Title: Ik, Protein Red in Rattus norvegicus [Q66HG8]

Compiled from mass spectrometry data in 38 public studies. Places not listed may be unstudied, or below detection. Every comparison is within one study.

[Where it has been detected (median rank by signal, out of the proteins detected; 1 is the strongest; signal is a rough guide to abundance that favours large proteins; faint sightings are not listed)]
R28 cells — no. 180 of 4200 (1 study)
INS-1 832/13 cells — no. 710 of 3200 (1 study)
INS-1 cells — no. 960 of 5000 (1 study)
neurointermediate lobe of pituitary — no. 1400 of 7400 (2 studies, 1300 to 1500)
heart primordium — no. 1400 of 7200 (1 study)
atrial cardiomyocytes — no. 1300 of 4400 (1 study)
spleen — no. 1100 of 2600 (1 study)
primitive heart tube — no. 1800 of 7100 (1 study)
INS-1E cells — no. 1700 of 6300 (2 studies, 1200 to 2200)
lateral septum — no. 1700 of 3800 (1 study)
heart ventricle — no. 1300 of 2100 (1 study)
oligodendrocyte precursor cells — no. 1700 of 3400 (1 study)
cerebellum molecular layer — no. 2200 of 5100 (1 study)
testis — no. 1700 of 2900 (3 studies, 1600 to 3800)
cardiomyocyte-neuron co-culture — no. 1600 of 2500 (1 study)
frontal cortex — no. 2600 of 5800 (2 studies, 1900 to 3200)
hippocampus — no. 2800 of 6800 (4 studies, 2500 to 3800)
cardiomyocytes — no. 2400 of 4700 (2 studies, 1800 to 3000)
medial prefrontal cortex — no. 2400 of 4500 (1 study)
bone marrow mesenchymal stromal cells — no. 3100 of 7300 (1 study)
heart — no. 2900 of 6500 (2 studies, 2800 to 3000)
glomerulus — no. 3000 of 6200 (1 study)
astrocytes — no. 2300 of 3700 (1 study)
cerebellar white matter — no. 2700 of 4900 (1 study)
nucleus accumbens — no. 2700 of 4600 (1 study)
liver — no. 2600 of 3700 (3 studies, 2300 to 3000)
submandibular gland — no. 2900 of 4700 (1 study)
kidney — no. 3600 of 7300 (3 studies, 1900 to 4900)
kidney tubules — no. 3400 of 5900 (1 study)
cortical neurons — no. 3100 of 4700 (1 study)
trigeminal ganglion — no. 3100 of 4800 (1 study)
NR8383 cells — no. 3800 of 6000 (1 study)

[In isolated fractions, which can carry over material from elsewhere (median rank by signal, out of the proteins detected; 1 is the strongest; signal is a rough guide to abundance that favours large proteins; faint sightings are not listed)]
forebrain, nucleus — no. 190 of 850 (1 study)
INS-1E cells, nucleus — no. 880 of 9300 (1 study)
INS-1E cells, membranes — no. 1500 of 9300 (1 study)

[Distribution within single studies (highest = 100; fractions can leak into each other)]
fractions of INS-1E cells: nucleus 100, membranes 33, whole 21, cytoplasm 2

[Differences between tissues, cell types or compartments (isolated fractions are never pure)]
Rattus norvegicus INS-1E cells | cytoplasm vs total lysate | 19× lower (n=3)
Rattus norvegicus INS-1E cells | nucleus vs total lysate | 4.5× higher (n=3)